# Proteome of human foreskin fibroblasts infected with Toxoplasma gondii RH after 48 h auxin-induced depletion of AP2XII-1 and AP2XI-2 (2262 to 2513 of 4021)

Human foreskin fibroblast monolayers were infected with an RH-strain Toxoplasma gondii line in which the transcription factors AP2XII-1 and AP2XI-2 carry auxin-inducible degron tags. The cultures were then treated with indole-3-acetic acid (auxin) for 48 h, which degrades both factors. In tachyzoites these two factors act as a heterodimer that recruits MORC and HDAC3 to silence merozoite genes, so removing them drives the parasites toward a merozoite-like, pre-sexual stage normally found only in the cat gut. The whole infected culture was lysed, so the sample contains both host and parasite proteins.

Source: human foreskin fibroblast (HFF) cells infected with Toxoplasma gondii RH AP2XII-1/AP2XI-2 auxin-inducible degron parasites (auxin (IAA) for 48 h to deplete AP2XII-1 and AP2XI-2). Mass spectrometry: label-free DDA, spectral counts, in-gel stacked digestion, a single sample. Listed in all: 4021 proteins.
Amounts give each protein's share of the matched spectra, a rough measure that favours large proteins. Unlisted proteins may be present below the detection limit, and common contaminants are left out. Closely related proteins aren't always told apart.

Symbol,Protein,Matched species,Abundance (ppm)
SRI,Sorcin,Homo sapiens,100
SSR1,Translocon-associated protein subunit alpha,Homo sapiens,100
NACA,Nascent polypeptide-associated complex subunit alpha,Homo sapiens,100
PTGR1,Prostaglandin reductase 1,Homo sapiens,100
SLC44A2,Choline transporter-like protein 2,Homo sapiens,100
BN1205_061620,Putative transmembrane protein,Toxoplasma gondii,100
TGVEG_268590,Rhomboid-like protease,Toxoplasma gondii,100
BN1205_081305,"Arabinogalactan protein, putative",Toxoplasma gondii,100
VASP,Vasodilator-stimulated phosphoprotein,Homo sapiens,100
LUM,Lumican,Homo sapiens,100
CAMK2D,Calcium/calmodulin-dependent protein kinase type II subunit delta,Homo sapiens,100
TUBB4A,Tubulin beta-4A chain,Homo sapiens,100
BN1205_025200,"Protein translocation complex, SEC61 gamma subunit, putative",Toxoplasma gondii,100
TGVEG_261250,Histone H2A,Toxoplasma gondii,100
BN1205_068750,"DNA-binding protein HU, putative",Toxoplasma gondii,100
TRIM4,E3 ubiquitin-protein ligase TRIM4,Homo sapiens,100
BN1205_053370,Phosphohistidine phosphatase,Toxoplasma gondii,100
ALG5,Dolichyl-phosphate beta-glucosyltransferase,Homo sapiens,100
TMED5,Transmembrane emp24 domain-containing protein 5,Homo sapiens,100
THRAP3,Thyroid hormone receptor-associated protein 3,Homo sapiens,100
MAGT1,Dolichyl-diphosphooligosaccharide--protein glycosyltransferase subunit MAGT1,Homo sapiens,100
ANP32E,Acidic leucine-rich nuclear phosphoprotein 32 family member E,Homo sapiens,100
CLPTM1,Putative lipid scramblase CLPTM1,Homo sapiens,100
PRAF2,PRA1 family protein 2,Homo sapiens,100
PSME3,Proteasome activator complex subunit 3,Homo sapiens,100
EIF3D,Eukaryotic translation initiation factor 3 subunit D,Homo sapiens,100
RPS20,Small ribosomal subunit protein uS10,Homo sapiens,100
SDHB,"Succinate dehydrogenase [ubiquinone] iron-sulfur subunit, mitochondrial",Homo sapiens,100
B4GALT1,"Beta-1,4-galactosyltransferase 1",Homo sapiens,100
LAMP2,Lysosome-associated membrane glycoprotein 2,Homo sapiens,100
COX5B,"Cytochrome c oxidase subunit 5B, mitochondrial",Homo sapiens,100
FGF2,Fibroblast growth factor 2,Homo sapiens,100
ICMT,Protein-S-isoprenylcysteine O-methyltransferase,Homo sapiens,100
CYB5B,Cytochrome b5 type B,Homo sapiens,100
BN1205_053000,Uncharacterized protein,Toxoplasma gondii,100
BN1205_085650,Small nuclear ribonucleoprotein Sm D1,Toxoplasma gondii,100
BN1205_052950,Alveolin domain containing intermediate filament IMC7,Toxoplasma gondii,100
BN1205_060320,Putative U2 snRNP auxiliary factor,Toxoplasma gondii,100
BN1205_084610,Putative RER1 protein,Toxoplasma gondii,100
BN1205_033890,"Zinc finger (C2H2 type) protein, putative",Toxoplasma gondii,100
BN1205_083560,Emp24/gp25L/p24 family protein,Toxoplasma gondii,100
BN1205_092450,C2H2 type zinc-finger protein,Toxoplasma gondii,100
BN1205_009445,"TB2/DP1, HVA22 domain-containing protein",Toxoplasma gondii,100
BN1205_096720,Heat shock protein HSP21,Toxoplasma gondii,100
BN1205_015560,Zinc finger (CCCH type) motif-containing protein,Toxoplasma gondii,100
BN1205_058060,Dense granule protein GRA8,Toxoplasma gondii,100
RPS11,Small ribosomal subunit protein uS17,Homo sapiens,100
NME1,Nucleoside diphosphate kinase A,Homo sapiens,100
BN1205_083710,Uncharacterized protein,Toxoplasma gondii,100
BN1205_053120,Lipase maturation factor 2,Toxoplasma gondii,100
CDIPT,CDP-diacylglycerol--inositol 3-phosphatidyltransferase,Homo sapiens,100
BN1205_054390,Uncharacterized protein,Toxoplasma gondii,100
BN1205_098830,Uncharacterized protein,Toxoplasma gondii,100
POFUT2,GDP-fucose protein O-fucosyltransferase 2,Homo sapiens,100
LPP,Lipoma-preferred partner,Homo sapiens,100
BN1205_013930,CS domain protein,Toxoplasma gondii,100
BN1205_050560,Nucleolar protein 10,Toxoplasma gondii,100
BN1205_040730,RNA-splicing ligase RtcB homolog,Toxoplasma gondii,100
BN1205_094130,"RNA binding protein, putative",Toxoplasma gondii,100
BN1205_100330,Rhoptry protein ROP14,Toxoplasma gondii,100
BN1205_096590,Serine/Arginine-related protein53 domain-containing,Toxoplasma gondii,100
TGVEG_257480,NADP-dependent succinate-semialdehyde dehydrogenase,Toxoplasma gondii,100
TGVEG_315250,GAMM1 protein,Toxoplasma gondii,100
TGVEG_294180,tRNA (guanine-N(7)-)-methyltransferase,Toxoplasma gondii,100
TGVEG_268650,Chaperone clpB protein,Toxoplasma gondii,100
BN1205_079040,Ribosome assembly factor mrt4,Toxoplasma gondii,100
BN1205_035190,Clathrin light chain,Toxoplasma gondii,100
BN1205_006980,RNA recognition motif-containing protein,Toxoplasma gondii,100
BN1205_076350,DNA-directed RNA polymerase subunit beta,Toxoplasma gondii,100
BN1205_071020,Alba 2,Toxoplasma gondii,100
BN1205_014305,molybdopterin adenylyltransferase,Toxoplasma gondii,100
BN1205_014840,SPRY domain-containing protein,Toxoplasma gondii,100
HNRNPA3,Heterogeneous nuclear ribonucleoprotein A3,Homo sapiens,100
TGVEG_222440,Transmembrane protein,Toxoplasma gondii,100
SEL1L,Protein sel-1 homolog 1,Homo sapiens,100
BN1205_007390,"Endoplasmic reticulum oxidoreductin, putative",Toxoplasma gondii,100
TGVEG_237290,Transmembrane protein,Toxoplasma gondii,100
BN1205_074200,"Elongation factor G, mitochondrial",Toxoplasma gondii,100
BN1205_010920,Uncharacterized protein,Toxoplasma gondii,100
BN1205_010610,"Glycosylphosphatidylinositol anchor attachment 1 protein, putative",Toxoplasma gondii,100
TGVEG_242625,Midasin,Toxoplasma gondii,100
CSNK1A1,Casein kinase I isoform alpha,Homo sapiens,100
BN1205_067690,Uncharacterized protein,Toxoplasma gondii,100
CTTN,Src substrate cortactin,Homo sapiens,100
KPNA3,Importin subunit alpha-4,Homo sapiens,100
SFXN3,Sideroflexin-3,Homo sapiens,100
BN1205_089880,C2 domain protein,Toxoplasma gondii,100
CMPK1,UMP-CMP kinase,Homo sapiens,100
BN1205_030070,Putative notchless,Toxoplasma gondii,100
BN1205_072400,Dymeclin,Toxoplasma gondii,100
BN1205_073250,RING-type E3 ubiquitin transferase,Toxoplasma gondii,100
HOOK3,Protein Hook homolog 3,Homo sapiens,100
RAP2B,Ras-related protein Rap-2b,Homo sapiens,100
RPS14,Small ribosomal subunit protein uS11,Homo sapiens,100
RPS24,Small ribosomal subunit protein eS24,Homo sapiens,100
RAC1,Ras-related C3 botulinum toxin substrate 1,Homo sapiens,100
LMNB2,Lamin-B2,Homo sapiens,100
AIMP2,Aminoacyl tRNA synthase complex-interacting multifunctional protein 2,Homo sapiens,100
PLD3,5'-3' exonuclease PLD3,Homo sapiens,100
GMPS,GMP synthase [glutamine-hydrolyzing],Homo sapiens,100
ABCF1,ATP-binding cassette sub-family F member 1,Homo sapiens,100
TFG,Protein TFG,Homo sapiens,100
HDAC2,Histone deacetylase 2,Homo sapiens,100
SYMPK,Symplekin,Homo sapiens,100
IPO9,Importin-9,Homo sapiens,100
MGLL,Monoglyceride lipase,Homo sapiens,100
SRP54,Signal recognition particle subunit SRP54,Homo sapiens,100
PSMB2,Proteasome subunit beta type-2,Homo sapiens,100
BN1205_031940,IMC-associated protein 1,Toxoplasma gondii,100
ARSA,Arylsulfatase A,Homo sapiens,100
BN1205_103600,TLC domain protein,Toxoplasma gondii,100
BN1205_106920,Uncharacterized protein,Toxoplasma gondii,100
SLC33A1,Acetyl-coenzyme A transporter 1,Homo sapiens,100
DEGS1,Sphingolipid delta(4)-desaturase DES1,Homo sapiens,100
COX4I1,"Cytochrome c oxidase subunit 4 isoform 1, mitochondrial",Homo sapiens,100
SNRPB,Small nuclear ribonucleoprotein-associated proteins B and B',Homo sapiens,100
BTF3,Transcription factor BTF3,Homo sapiens,100
STAT3,Signal transducer and activator of transcription 3,Homo sapiens,100
LMNB1,Lamin-B1,Homo sapiens,100
CRABP2,Cellular retinoic acid-binding protein 2,Homo sapiens,100
MCM7,DNA replication licensing factor MCM7,Homo sapiens,100
DEK,Protein DEK,Homo sapiens,100
COL18A1,Collagen alpha-1(XVIII) chain,Homo sapiens,100
FEN1,Flap endonuclease 1,Homo sapiens,100
RCC2,Protein RCC2,Homo sapiens,100
USP9X,Ubiquitin carboxyl-terminal hydrolase 9X,Homo sapiens,100
TRIOBP,TRIO and F-actin-binding protein,Homo sapiens,100
MCU,"Calcium uniporter protein, mitochondrial",Homo sapiens,100
BN1205_016000,Uncharacterized protein,Toxoplasma gondii,100
BN1205_021630,Uncharacterized protein,Toxoplasma gondii,100
BN1205_030610,Saccharopine dehydrogenase domain-containing protein,Toxoplasma gondii,100
BN1205_083310,"WD domain, G-beta repeat-containing protein",Toxoplasma gondii,100
BN1205_028470,GDA1/CD39 (Nucleoside phosphatase) family protein,Toxoplasma gondii,100
BN1205_108010,ethanolamine kinase,Toxoplasma gondii,100
BN1205_022380,Homeodomain-like domain protein,Toxoplasma gondii,100
BN1205_003460,Carrier superfamily protein,Toxoplasma gondii,100
BN1205_099880,Myosin G,Toxoplasma gondii,100
BN1205_097160,Nop14-like family protein,Toxoplasma gondii,100
TGVEG_229620,Uncharacterized protein,Toxoplasma gondii,100
TGVEG_208320,Polynucleotide kinase 3 phosphatase,Toxoplasma gondii,100
BN1205_000630,Conserved oligomeric Golgi complex subunit 5 helical domain-containing protein,Toxoplasma gondii,100
BN1205_109125,Multi-pass transmembrane protein,Toxoplasma gondii,100
BN1205_099630,Uncharacterized protein,Toxoplasma gondii,100
BN1205_059680,[phosphatase 2A protein]-leucine-carboxy methyltransferase,Toxoplasma gondii,100
BN1205_046180,Putative transmembrane protein,Toxoplasma gondii,100
BN1205_034570,Methyltransferase domain containing protein,Toxoplasma gondii,100
CYC1,"Cytochrome c1, heme protein, mitochondrial",Homo sapiens,100
LACTB,"Serine beta-lactamase-like protein LACTB, mitochondrial",Homo sapiens,100
NUP107,Nuclear pore complex protein Nup107,Homo sapiens,100
PSMD4,26S proteasome non-ATPase regulatory subunit 4,Homo sapiens,100
RAP1GDS1,Rap1 GTPase-GDP dissociation stimulator 1,Homo sapiens,100
CPT1A,"Carnitine O-palmitoyltransferase 1, liver isoform",Homo sapiens,100
CSRP1,Cysteine and glycine-rich protein 1,Homo sapiens,100
ASNS,Asparagine synthetase [glutamine-hydrolyzing],Homo sapiens,100
BN1205_053590,Uncharacterized protein,Toxoplasma gondii,100
GLRX3,Glutaredoxin-3,Homo sapiens,100
TXNL1,Thioredoxin-like protein 1,Homo sapiens,100
TOR1A,Torsin-1A,Homo sapiens,100
BN1205_040890,"Clathrin coat assembly protein, putative",Toxoplasma gondii,100
BN1205_104490,Uncharacterized protein,Toxoplasma gondii,100
BN1205_011110,Uncharacterized protein,Toxoplasma gondii,100
TGVEG_240570,Transmembrane protein,Toxoplasma gondii,100
BN1205_006270,Transmembrane protein,Toxoplasma gondii,100
BN1205_005580,LITAF domain-containing protein,Toxoplasma gondii,100
LMCD1,LIM and cysteine-rich domains protein 1,Homo sapiens,100
AP1B1,AP-1 complex subunit beta-1,Homo sapiens,100
BN1205_048010,"Sap18 (Sin3 associated polypeptide p18),putative",Toxoplasma gondii,100
TGVEG_283830,inorganic diphosphatase,Toxoplasma gondii,100
BN1205_010775,"WD domain, G-beta repeat-containing protein",Toxoplasma gondii,100
BN1205_062040,Uncharacterized protein,Toxoplasma gondii,100
STRAP,Serine-threonine kinase receptor-associated protein,Homo sapiens,100
MAN2B2,Epididymis-specific alpha-mannosidase,Homo sapiens,100
BN1205_096380,RNA helicase,Toxoplasma gondii,100
ATP6AP1,V-type proton ATPase subunit S1,Homo sapiens,100
DECR1,"2,4-dienoyl-CoA reductase [(3E)-enoyl-CoA-producing], mitochondrial",Homo sapiens,100
MTDH,Protein LYRIC,Homo sapiens,100
PPFIBP1,Liprin-beta-1,Homo sapiens,100
STING1,Stimulator of interferon genes protein,Homo sapiens,100
ITPRIP,"Inositol 1,4,5-trisphosphate receptor-interacting protein",Homo sapiens,100
HNRNPR,Heterogeneous nuclear ribonucleoprotein R,Homo sapiens,100
HARS1,"Histidine--tRNA ligase, cytoplasmic",Homo sapiens,100
BN1205_101000,ubiquitinyl hydrolase 1,Toxoplasma gondii,100
BN1205_075040,"Na /H antiporter, putative",Toxoplasma gondii,100
BN1205_065010,PHD-finger domain-containing protein,Toxoplasma gondii,100
BN1205_094380,Uncharacterized protein,Toxoplasma gondii,100
BN1205_016310,"Crooked neck-like protein 1, putative",Toxoplasma gondii,100
BN1205_109120,RNA recognition motif-containing protein,Toxoplasma gondii,100
BN1205_109170,Uncharacterized protein,Toxoplasma gondii,100
BN1205_068580,"Alpha-1,3/1,6-mannosyltransferase ALG2",Toxoplasma gondii,100
BN1205_089703,Myosin-light-chain kinase,Toxoplasma gondii,100
PAFAH1B1,Platelet-activating factor acetylhydrolase IB subunit beta,Homo sapiens,100
BN1205_014410,Immune mapped protein 1,Toxoplasma gondii,100
BN1205_014110,Transcription elongation factor A TFIIS,Toxoplasma gondii,100
BN1205_038680,RNA recognition motif-containing protein,Toxoplasma gondii,100
PPA2,"Inorganic pyrophosphatase 2, mitochondrial",Homo sapiens,100
P3H4,Endoplasmic reticulum protein SC65,Homo sapiens,100
ABCE1,ATP-binding cassette sub-family E member 1,Homo sapiens,100
HNRNPUL1,Heterogeneous nuclear ribonucleoprotein U-like protein 1,Homo sapiens,100
NSUN2,RNA cytosine C(5)-methyltransferase NSUN2,Homo sapiens,100
CDC5L,Cell division cycle 5-like protein,Homo sapiens,100
PREP,Prolyl endopeptidase,Homo sapiens,100
RHOG,Rho-related GTP-binding protein RhoG,Homo sapiens,100
MRE11,Double-strand break repair protein MRE11,Homo sapiens,100
ANO10,Anoctamin-10,Homo sapiens,100
MCM4,DNA replication licensing factor MCM4,Homo sapiens,100
BN1205_056320,"Actin-like family protein ARP4a, putative",Toxoplasma gondii,100
BN1205_046360,NUC173 domain protein,Toxoplasma gondii,100
BN1205_082960,Adaptin N terminal region domain-containing protein,Toxoplasma gondii,100
BN1205_068900,Chloroquine resistance marker,Toxoplasma gondii,100
BN1205_106290,Cyclin-dependent kinase 2 homolog,Toxoplasma gondii,100
BN1205_025370,Vacuolar sorting protein 9 (Vps9) domain-containing protein,Toxoplasma gondii,100
BN1205_096250,Putative transmembrane protein,Toxoplasma gondii,100
BN1205_067970,IgA-specific metalloendopeptidase,Toxoplasma gondii,100
IPO4,Importin-4,Homo sapiens,100
GTF2I,General transcription factor II-I,Homo sapiens,100
ARFIP1,Arfaptin-1,Homo sapiens,100
MCCC2,"Methylcrotonoyl-CoA carboxylase beta chain, mitochondrial",Homo sapiens,100
SUCLA2,"Succinate--CoA ligase [ADP-forming] subunit beta, mitochondrial",Homo sapiens,100
CNPY2,Protein canopy homolog 2,Homo sapiens,86
SLC25A10,Mitochondrial dicarboxylate carrier,Homo sapiens,86
GRHPR,Glyoxylate reductase/hydroxypyruvate reductase,Homo sapiens,86
NDUFA13,NADH dehydrogenase [ubiquinone] 1 alpha subcomplex subunit 13,Homo sapiens,86
ARMT1,Damage-control phosphatase ARMT1,Homo sapiens,86
COPS4,COP9 signalosome complex subunit 4,Homo sapiens,86
PIGS,GPI-anchor transamidase component PIGS,Homo sapiens,86
GMPPA,Mannose-1-phosphate guanylyltransferase regulatory subunit alpha,Homo sapiens,86
OTUB1,Ubiquitin thioesterase OTUB1,Homo sapiens,86
SEH1L,Nucleoporin SEH1,Homo sapiens,86
ARHGEF1,Rho guanine nucleotide exchange factor 1,Homo sapiens,86
TMX2,Thioredoxin-related transmembrane protein 2,Homo sapiens,86
NDUFS8,"NADH dehydrogenase [ubiquinone] iron-sulfur protein 8, mitochondrial",Homo sapiens,86
SUMF2,Inactive C-alpha-formylglycine-generating enzyme 2,Homo sapiens,86
COPS6,COP9 signalosome complex subunit 6,Homo sapiens,86
NUTF2,Nuclear transport factor 2,Homo sapiens,86
RPS18,Small ribosomal subunit protein uS13,Homo sapiens,86
RPL23A,Large ribosomal subunit protein uL23,Homo sapiens,86
RPL32,Large ribosomal subunit protein eL32,Homo sapiens,86
RPL24,Large ribosomal subunit protein eL24,Homo sapiens,86
SRSF11,Serine/arginine-rich splicing factor 11,Homo sapiens,86
KDSR,3-ketodihydrosphingosine reductase,Homo sapiens,86
CUL3,Cullin-3,Homo sapiens,86
SLC39A14,Metal cation symporter ZIP14,Homo sapiens,86
CPSF6,Cleavage and polyadenylation specificity factor subunit 6,Homo sapiens,86
TMX4,Thioredoxin-related transmembrane protein 4,Homo sapiens,86
REXO2,"Oligoribonuclease, mitochondrial",Homo sapiens,86
FKBP11,Peptidyl-prolyl cis-trans isomerase FKBP11,Homo sapiens,86
FIS1,Mitochondrial fission 1 protein,Homo sapiens,86
BN1205_070590,Acetyltransferase domain-containing protein,Toxoplasma gondii,86
SF1,Splicing factor 1,Homo sapiens,86
BN1205_080110,Cytosolic Fe-S cluster assembly factor NUBP1 homolog,Toxoplasma gondii,86
BN1205_032265,DEAD/DEAH box helicase domain-containing protein,Toxoplasma gondii,86
TGVEG_254410,Protein phosphatase,Toxoplasma gondii,86